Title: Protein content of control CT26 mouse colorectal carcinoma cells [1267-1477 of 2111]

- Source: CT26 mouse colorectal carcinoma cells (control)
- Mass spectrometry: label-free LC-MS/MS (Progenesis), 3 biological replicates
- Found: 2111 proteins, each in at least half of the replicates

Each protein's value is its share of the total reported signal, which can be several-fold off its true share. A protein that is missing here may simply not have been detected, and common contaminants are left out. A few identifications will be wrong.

rank	gene	abundance (ppm)
1267	Sec24d	38
1268	Rab5a	38
1269	Pfdn4	38
1270	Csnk2a1	38
1271	Fxr2	38
1272	Aco1	38
1273	Ethe1	38
1274	Pkn2	38
1275	Ptpn11	37
1276	Kif23	37
1277	Fam50a	37
1278	Csnk2b	37
1279	Cat	37
1280	Bud31	37
1281	Srp14	37
1282	Dimt1	37
1283	Cox5b	37
1284	Suox	37
1285	Faf2	37
1286	Mindy1	37
1287	Cops5	37
1288	Poldip3	37
1289	Rtn3/Rtn1	37
1290	Hells	37
1291	Lnpk	37
1292	Nradd	36
1293	Hdac1/Hdac2	36
1294	Gcat	36
1295	Cryzl1	36
1296	Cers2	36
1297	Nxf1	36
1298	Sympk	36
1299	Pygb/Pygl/Pygm	36
1300	Pspc1	36
1301	Lsm12	36
1302	Tsg101	36
1303	Tes	36
1304	Ppa2	35
1305	Mtx2	35
1306	Akap8	35
1307	Nif3l1	35
1308	Cul3	35
1309	Sf3b4	35
1310	Rexo2	35
1311	Lrpap1	35
1312	Ppm1f	35
1313	Cisd3	35
1314	Gtf2f2	35
1315	Rfc3	35
1316	Tm9sf3	34
1317	Bpnt1	34
1318	Dnpep	34
1319	Dctn1	34
1320	Nomo1	34
1321	Fkbp11	34
1322	Pin4	34
1323	Nup107	34
1324	Dnajc7	33
1325	Thumpd1	33
1326	Purb	33
1327	Comt	33
1328	Cul1	33
1329	Phpt1	33
1330	Rbm15	33
1331	Fmr1	33
1332	Eif2ak2	33
1333	Nup54	33
1334	Dnajb4	33
1335	Sema3a	33
1336	Plrg1	33
1337	Nup98	33
1338	Lsm2	33
1339	Nek7	33
1340	Mak16	32
1341	Pla2g4a	32
1342	Nup37	32
1343	Msh2	32
1344	Oxsr1	32
1345	Gsk3b	32
1346	Apool	32
1347	Pmm1	32
1348	Noc2l	32
1349	Lamtor3	32
1350	Pdap1	32
1351	Cope	32
1352	Cpne3/Cpne7/Cpne9/…	32
1353	Cep55	32
1354	Dnajc2	31
1355	Usp15/Usp4/Usp11	31
1356	Ssr3	31
1357	Rrp1	31
1358	Rbm42	31
1359	Commd3	31
1360	Npc2	31
1361	Cacna1g	31
1362	Nudcd1	31
1363	Gtf2b	31
1364	Idh1	31
1365	Gigyf2	31
1366	Chordc1	31
1367	Tjp2/Tjp3	31
1368	Ssbp1	31
1369	Cdk6	31
1370	Arl8b	31
1371	Gapvd1	30
1372	Hook3	30
1373	Tubg1/Tubg2	30
1374	Ppme1	30
1375	Picalm/Snap91	30
1376	Xpot	30
1377	Thop1	30
1378	Gmds	30
1379	Col1a2	30
1380	Uba3	30
1381	Sec62	30
1382	Pcyox1	30
1383	Cnn2	30
1384	Tpd52l2	30
1385	Ngdn	30
1386	Erp44	30
1387	Nckap1/Nckap1l	30
1388	Des	30
1389	Cstf3	29
1390	Ifi47	29
1391	Agfg1	29
1392	Pfdn6	29
1393	Trip13	29
1394	Rbm3	29
1395	Dhfr	29
1396	Prkaca	29
1397	Uck2	29
1398	Edc4	29
1399	Pdxk	29
1400	Rrp9	29
1401	Utp15	29
1402	Iqgap3	29
1403	Gorasp2	29
1404	Rab8a/Rab8b	29
1405	Ddx47	28
1406	Actl6a	28
1407	Aatf	28
1408	Nup133	28
1409	Vta1	28
1410	Msh6	28
1411	Stk3/Stk4	28
1412	Npepl1	28
1413	Sec61b	28
1414	Ndufa10	28
1415	Utp3	28
1416	Cd34	28
1417	Pitpna	28
1418	Tial1	28
1419	Kif2a	28
1420	Gar1	28
1421	Hspa4l	28
1422	Emc1	28
1423	Atp5me	28
1424	Mkln1	28
1425	Hectd1	28
1426	Zc3hav1	28
1427	RtcA	28
1428	Ndufs3	28
1429	Nfia	27
1430	Tomm34	27
1431	Lamp2	27
1432	Rpap3	27
1433	Hk1	27
1434	Hibadh	27
1435	Nmt2	27
1436	Plxnb2/Plxnd1/Plxnc1	27
1437	Surf4	27
1438	Ndufv1	27
1439	Skic3	27
1440	Ubr4	27
1441	Ykt6	27
1442	Aip	27
1443	Nae1	27
1444	Gmfb	27
1445	Aamp	26
1446	Dnph1	26
1447	Stat1	26
1448	Lpcat1	26
1449	Atp6v0d1	26
1450	Znrd2	26
1451	Otud6b	26
1452	Cstf2/Cstf2t	26
1453	H2-D1	26
1454	Nln	26
1455	Nop14	26
1456	Nup214	26
1457	Wdr77	26
1458	Ndrg1	26
1459	Fah	26
1460	Clint1	26
1461	Bclaf1	26
1462	Ociad1	26
1463	Wdr3	26
1464	Skic8	26
1465	Ndufv2	26
1466	Klc1/Klc2/Klc4	25
1467	Arpc5l	25
1468	Adpgk	25
1469	Ntmt1	25
1470	Ckap2	25
1471	Mtarc2	25
1472	Utp14a/Utp14b	25
1473	Ctsd	25
1474	Map3k20	25
1475	Bst2	25
1476	Hmgb3	25
1477	Pola1	25